Protein abundance shares in mouse embryonic stem cells used to seed gastruloids (0 h) (1 to 239 of 5508)

This sample represents time zero of a gastruloid time course: dual Brachyury/Sox17 reporter mouse ES cells cultured on gelatin in serum-containing medium with LIF. Gastruloids made from these cells go on to model gastrulation after aggregation and Wnt activation.

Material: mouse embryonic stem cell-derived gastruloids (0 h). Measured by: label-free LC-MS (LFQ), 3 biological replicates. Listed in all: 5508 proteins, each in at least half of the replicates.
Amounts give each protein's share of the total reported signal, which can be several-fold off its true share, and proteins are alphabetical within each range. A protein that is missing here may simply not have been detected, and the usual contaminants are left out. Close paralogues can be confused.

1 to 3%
Actin, cytoplasmic 2 (Actg1) [P63260]; Elongation factor 1-alpha 1 (Eef1a1) [P10126]; Alpha-enolase (Eno1) [P17182]; Histone H4 (H4c1) [P62806]; Heat shock protein HSP 90-beta (Hsp90ab1) [P11499]; Heat shock cognate 71 kDa protein (Hspa8) [P63017].

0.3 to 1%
Fructose-bisphosphate aldolase A (Aldoa) [P05064]; ATP synthase F(1) complex subunit alpha, mitochondrial (Atp5f1a) [Q03265]; ATP synthase F(1) complex catalytic subunit beta, mitochondrial (Atp5f1b) [P56480]; T-complex protein 1 subunit beta (Cct2) [P80314]; T-complex protein 1 subunit gamma (Cct3) [P80318]; T-complex protein 1 subunit theta (Cct8) [P42932]; Clathrin heavy chain 1 (Cltc) [Q68FD5]; Elongation factor 1-gamma (Eef1g) [Q9D8N0]; Elongation factor 2 (Eef2) [P58252]; Eukaryotic initiation factor 4A-I (Eif4a1) [P60843]; Fatty acid synthase (Fasn) [P19096]; Filamin-A (Flna) [Q8BTM8]; Filamin-B (Flnb) [Q80X90]; Glyceraldehyde-3-phosphate dehydrogenase (Gapdh) [P16858]; Histone H2A type 3 (H2ac25/Hist1h2ap/Hist1h2ao/…) [Q8BFU2]; Histone H2B type 1-C/E/G (H2bc4/H2bc9/H2bc14) [Q6ZWY9]; Heterogeneous nuclear ribonucleoprotein K (Hnrnpk) [P61979]; Heat shock protein HSP 90-alpha (Hsp90aa1) [P07901]; Heat shock 70 kDa protein 4 (Hspa4) [Q61316]; 60 kDa heat shock protein, mitochondrial (Hspd1) [P63038]; Importin subunit beta-1 (Kpnb1) [P70168]; L-lactate dehydrogenase A chain (Ldha) [P06151].
Myb-binding protein 1A (Mybbp1a) [Q7TPV4]; Nucleolin (Ncl) [P09405]; Nucleoside diphosphate kinase B (Nme2) [Q01768]; Nucleophosmin (Npm1) [Q61937]; Pyruvate kinase PKM (Pkm) [P52480]; Peptidyl-prolyl cis-trans isomerase A (Ppia) [P17742]; Peroxiredoxin-1 (Prdx1) [P35700]; Small ribosomal subunit protein uS3 (Rps3) [P62908]; Small ribosomal subunit protein eS1 (Rps3a) [P97351]; Transcription intermediary factor 1-beta (Trim28) [Q62318]; Tubulin alpha-1B chain (Tuba1b) [P05213]; Tubulin beta-4B chain (Tubb4b) [P68372]; 14-3-3 protein epsilon (Ywhae) [P62259]; 14-3-3 protein zeta/delta (Ywhaz) [P63101].

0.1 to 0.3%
ATP-citrate synthase (Acly) [Q91V92]; Actin, cytoplasmic 1 (Actb) [Q3UBP6]; Alpha-actinin-4 (Actn4) [P57780]; Adenosylhomocysteinase (Ahcy) [P50247]; Aldo-keto reductase family 1 member B1 (Akr1b1) [P45376]; Calcyclin-binding protein (Cacybp) [Q9CXW3]; Multifunctional protein CAD (Cad) [B2RQC6]; Cullin-associated NEDD8-dissociated protein 1 (Cand1) [Q6ZQ38]; Calnexin (Canx) [P35564]; T-complex protein 1 subunit delta (Cct4) [P80315]; T-complex protein 1 subunit epsilon (Cct5) [P80316]; T-complex protein 1 subunit zeta (Cct6a) [P80317]; T-complex protein 1 subunit eta (Cct7) [P80313]; Cofilin-1 (Cfl1) [P18760]; Creatine kinase B-type (Ckb) [Q04447]; Exportin-2 (Cse1l) [Q9ERK4]; DNA damage-binding protein 1 (Ddb1) [Q3U1J4]; Nucleolar RNA helicase 2 (Ddx21) [Q9JIK5]; ATP-dependent RNA helicase DDX3X (Ddx3x) [Q62167]; Probable ATP-dependent RNA helicase DDX5 (Ddx5) [Q61656]; ATP-dependent RNA helicase A (Dhx9) [O70133]; Cytoplasmic dynein 1 heavy chain 1 (Dync1h1) [Q9JHU4]; Elongation factor 1-delta (Eef1d) [P57776]; 116 kDa U5 small nuclear ribonucleoprotein component (Eftud2) [O08810]; Eukaryotic translation initiation factor 3 subunit A (Eif3a) [P23116]; Eukaryotic initiation factor 4A-III (Eif4a3) [Q91VC3]; Eukaryotic translation initiation factor 4, gamma 1 (Eif4g1) [E9PVC5]; Eukaryotic translation initiation factor 5A-1 (Eif5a) [P63242].
Bifunctional glutamate/proline--tRNA ligase (Eprs1) [Q8CGC7]; Peptidyl-prolyl cis-trans isomerase FKBP4 (Fkbp4) [P30416]; Ras GTPase-activating protein-binding protein 1 (G3bp1) [P97855]; Trifunctional purine biosynthetic protein adenosine-3 (Gart) [Q64737]; Rab GDP dissociation inhibitor beta (Gdi2) [Q61598]; Glutamate dehydrogenase 1, mitochondrial (Glud1) [P26443]; Histone H1.4 (H1-4) [P43274]; Histone H1.5 (H1-5) [P43276]; Histone H3.2 (H3c2) [P84228]; High mobility group protein B1 (Hmgb1) [P63158]; Heterogeneous nuclear ribonucleoprotein A1 (Hnrnpa1) [P49312]; Heterogeneous nuclear ribonucleoproteins A2/B1 (Hnrnpa2b1) [O88569]; Heterogeneous nuclear ribonucleoprotein A3 (Hnrnpa3) [Q8BG05]; Heterogeneous nuclear ribonucleoproteins C1/C2 (Hnrnpc) [Q9Z204]; Heterogeneous nuclear ribonucleoprotein F (Hnrnpf) [Q9Z2X1]; Heterogeneous nuclear ribonucleoprotein H (Hnrnph1) [O35737]; Heterogeneous nuclear ribonucleoprotein L (Hnrnpl) [G5E924]; Heterogeneous nuclear ribonucleoprotein M (Hnrnpm) [Q9D0E1]; Heterogeneous nuclear ribonucleoprotein U (Hnrnpu) [Q8VEK3]; Endoplasmin (Hsp90b1) [P08113]; Endoplasmic reticulum chaperone BiP (Hspa5) [P20029]; Stress-70 protein, mitochondrial (Hspa9) [P38647]; Heat shock protein beta-1 (Hspb1) [P14602]; 10 kDa heat shock protein, mitochondrial (Hspe1) [Q64433]; Insulin-like growth factor 2 mRNA-binding protein 1 (Igf2bp1) [O88477]; Inosine-5'-monophosphate dehydrogenase 2 (Impdh2) [P24547]; Importin-5 (Ipo5) [Q8BKC5]; Importin subunit alpha-1 (Kpna2) [P52293].
Keratin, type II cytoskeletal 8 (Krt8) [P11679]; Lamin-B1 (Lmnb1) [P14733]; DNA replication licensing factor MCM3 (Mcm3) [P25206]; DNA replication licensing factor MCM5 (Mcm5) [P49718]; DNA replication licensing factor MCM6 (Mcm6) [P97311]; Malate dehydrogenase, mitochondrial (Mdh2) [P08249]; DNA mismatch repair protein Msh2 (Msh2) [P43247]; DNA mismatch repair protein Msh6 (Msh6) [P54276]; C-1-tetrahydrofolate synthase, cytoplasmic (Mthfd1) [Q922D8]; Myosin-10 (Myh10) [Q61879]; Nuclear autoantigenic sperm protein (Nasp) [Q99MD9]; Nucleolar protein 56 (Nop56) [Q9D6Z1]; Protein disulfide-isomerase (P4hb) [P09103]; Proliferation-associated protein 2G4 (Pa2g4) [P50580]; Polyadenylate-binding protein 1 (Pabpc1) [P29341]; Bifunctional phosphoribosylaminoimidazole carboxylase/phosphoribosylaminoimidazole succinocarboxamide synthetase (Paics) [Q9DCL9]; Poly [ADP-ribose] polymerase 1 (Parp1) [P11103]; Poly(rC)-binding protein 2 (Pcbp2) [Q61990]; Proliferating cell nuclear antigen (Pcna) [P17918]; Protein disulfide-isomerase A3 (Pdia3) [P27773]; Profilin-1 (Pfn1) [P62962]; Phosphoglycerate mutase 1 (Pgam1) [Q9DBJ1]; Phosphoglycerate kinase 1 (Pgk1) [P09411]; Prohibitin-2 (Phb2) [O35129]; Serine/threonine-protein phosphatase 2A 65 kDa regulatory subunit A alpha isoform (Ppp2r1a) [Q76MZ3]; Pre-mRNA-processing-splicing factor 8 (Prpf8) [Q99PV0]; 26S proteasome non-ATPase regulatory subunit 2 (Psmd2) [Q8VDM4]; Polypyrimidine tract-binding protein 1 (Ptbp1) [P17225].
Prothymosin alpha (Ptma) [P26350]; Small ribosomal subunit protein RACK1 (Rack1) [P68040]; GTP-binding nuclear protein Ran (Ran) [P62827]; Arginine--tRNA ligase, cytoplasmic (Rars1) [Q9D0I9]; Large ribosomal subunit protein uL1 (Rpl10a) [P53026]; Large ribosomal subunit protein uL5 (Rpl11) [Q9CXW4]; Large ribosomal subunit protein uL11 (Rpl12) [P35979]; Large ribosomal subunit protein eL13 (Rpl13) [P47963]; Large ribosomal subunit protein eL15 (Rpl15) [Q9CZM2]; Large ribosomal subunit protein eL18 (Rpl18) [P35980]; Large ribosomal subunit protein uL23 (Rpl23a) [P62751]; Large ribosomal subunit protein uL24 (Rpl26) [P61255]; Large ribosomal subunit protein eL27 (Rpl27) [P61358]; Large ribosomal subunit protein eL28 (Rpl28) [P41105]; Large ribosomal subunit protein uL3 (Rpl3) [P27659]; Large ribosomal subunit protein uL4 (Rpl4) [Q9D8E6]; Large ribosomal subunit protein uL18 (Rpl5) [P47962]; Large ribosomal subunit protein eL6 (Rpl6) [P47911]; Large ribosomal subunit protein uL30 (Rpl7) [P14148]; Large ribosomal subunit protein eL8 (Rpl7a) [P12970]; Large ribosomal subunit protein uL2 (Rpl8) [P62918]; Large ribosomal subunit protein uL6 (Rpl9) [P51410]; Large ribosomal subunit protein uL10 (Rplp0) [P14869]; Small ribosomal subunit protein eS10 (Rps10) [P63325]; Small ribosomal subunit protein uS17 (Rps11) [P62281]; Small ribosomal subunit protein eS12 (Rps12) [P63323]; Small ribosomal subunit protein uS11 (Rps14) [P62264]; Small ribosomal subunit protein uS9 (Rps16) [P14131].
Small ribosomal subunit protein eS17 (Rps17) [P63276]; Small ribosomal subunit protein uS13 (Rps18) [P62270]; Small ribosomal subunit protein eS19 (Rps19) [Q9CZX8]; Small ribosomal subunit protein uS5 (Rps2) [P25444]; Small ribosomal subunit protein uS10 (Rps20) [P60867]; Small ribosomal subunit protein eS25 (Rps25) [P62852]; Ubiquitin-ribosomal protein eS31 fusion protein (Rps27a) [P62983]; Small ribosomal subunit protein eS4 (Rps4x) [P62702]; Small ribosomal subunit protein uS7 (Rps5) [P97461]; Small ribosomal subunit protein eS6 (Rps6) [P62754]; Small ribosomal subunit protein eS7 (Rps7) [P62082]; Small ribosomal subunit protein eS8 (Rps8) [P62242]; Small ribosomal subunit protein uS4 (Rps9) [Q6ZWN5]; Small ribosomal subunit protein uS2 (Rpsa) [P14206]; SERPINE1 mRNA-binding protein 1 (Serbp1) [Q9CY58]; Protein SET (Set) [Q9EQU5]; 14-3-3 protein sigma (Sfn) [O70456]; Splicing factor, proline- and glutamine-rich (Sfpq) [Q8VIJ6]; ADP/ATP translocase 2 (Slc25a5) [P51881]; U5 small nuclear ribonucleoprotein 200 kDa helicase (Snrnp200) [Q6P4T2]; Spectrin alpha chain, non-erythrocytic 1 (Sptan1) [P16546]; Spectrin beta chain, non-erythrocytic 1 (Sptbn1) [Q62261]; Stress-induced-phosphoprotein 1 (Stip1) [Q60864]; Transaldolase (Taldo1) [Q93092]; T-complex protein 1 subunit alpha (Tcp1) [P11983]; Transketolase (Tkt) [P40142]; DNA topoisomerase 2-alpha (Top2a) [Q01320]; Triosephosphate isomerase (Tpi1) [P17751].
Tpm3 protein (Tpm3) [Q58E70]; Nucleoprotein TPR (Tpr) [Q7M739]; Translationally-controlled tumor protein (Tpt1) [P63028]; Tubulin beta-5 chain (Tubb5) [P99024]; Ubiquitin-like modifier-activating enzyme 1 (Uba1) [Q02053]; Transitional endoplasmic reticulum ATPase (Vcp) [Q01853]; Non-selective voltage-gated ion channel VDAC1 (Vdac1) [Q60932]; Vimentin (Vim) [P20152]; Exportin-1 (Xpo1) [Q6P5F9]; Y-box-binding protein 1 (Ybx1) [P62960]; 14-3-3 protein gamma (Ywhag) [P61982]; 14-3-3 protein theta (Ywhaq) [P68254].

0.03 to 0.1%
A-kinase anchor protein 12 (Akap12) [Q9WTQ5]; Rho GDP-dissociation inhibitor 1 (Arhgdia) [Q99PT1]; Bifunctional purine biosynthesis protein ATIC (Atic) [Q9CWJ9]; Catenin alpha-1 (Ctnna1) [P26231]; Spliceosome RNA helicase Ddx39b (Ddx39b) [Q9Z1N5]; Elongation factor 1-beta (Eef1b) [O70251]; Eukaryotic translation initiation factor 2 subunit 1 (Eif2s1) [Q6ZWX6]; Eukaryotic translation initiation factor 2 subunit 3, X-linked (Eif2s3x/Eif2s3y) [Q9Z0N1]; Eukaryotic translation initiation factor 3 subunit C (Eif3c) [Q8R1B4].
Fascin (Fscn1) [Q61553]; RNA-binding protein FUS (Fus) [P56959]; Aspartate aminotransferase, mitochondrial (Got2) [P05202]; Glucose-6-phosphate isomerase (Gpi) [P06745]; High mobility group protein B2 (Hmgb2) [P30681]; Heterogeneous nuclear ribonucleoprotein A/B (Hnrnpab) [Q99020]; Heat shock protein 105 kDa (Hsph1) [Q61699]; Lysine--tRNA ligase (Kars1) [Q99MN1]; Keratin, type I cytoskeletal 19 (Krt19) [P19001].
LINE-1 type transposase domain-containing protein 1 (L1td1) [Q587J6]; Leucine-rich PPR motif-containing protein, mitochondrial (Lrpprc) [Q6PB66]; Matrin-3 (Matr3) [Q8K310]; DNA replication licensing factor MCM7 (Mcm7) [Q61881]; Moesin (Msn) [P26041]; Non-POU domain-containing octamer-binding protein (Nono) [Q99K48]; Nuclear migration protein nudC (Nudc) [O35685]; Nucleoporin 205 (Nup205) [B9EJ54]; Poly(rC)-binding protein 1 (Pcbp1) [P60335].
Peroxiredoxin-6 (Prdx6) [O08709]; Protein arginine N-methyltransferase 1 (Prmt1) [Q9JIF0]; 26S proteasome non-ATPase regulatory subunit 11 (Psmd11) [Q8BG32]; Histone-binding protein RBBP7 (Rbbp7) [Q60973]; Protein RCC2 (Rcc2) [Q8BK67]; Large ribosomal subunit protein uL13 (Rpl13a) [P19253]; Large ribosomal subunit protein eL20 (Rpl18a) [P62717]; Large ribosomal subunit protein uL14 (Rpl23) [P62830]; Large ribosomal subunit protein uL15 (Rpl27a) [P14115].
Large ribosomal subunit protein eL31 (Rpl31) [P62900]; Small ribosomal subunit protein uS15 (Rps13) [P62301]; Small ribosomal subunit protein uS8 (Rps15a) [P62245]; Splicing factor 3B subunit 1 (Sf3b1) [Q99NB9]; FACT complex subunit SPT16 (Supt16h) [Q920B9]; Uridine phosphorylase 1 (Upp1) [P52624]; Valine--tRNA ligase (Vars1) [Q9Z1Q9]; Vinculin (Vcl) [Q64727]; 14-3-3 protein eta (Ywhah) [P68510].

The values are each protein's percentage share of the total protein signal, not absolute amounts. The top of the list is cytoplasmic actin, HSP90 and HSC70 chaperones, translation elongation factors, glycolytic enzymes and histones, a typical profile of proliferating cultured cells. Nuclear proteins tied to rapid growth, such as nucleophosmin, nucleolin and topoisomerase 2-alpha, are also prominent.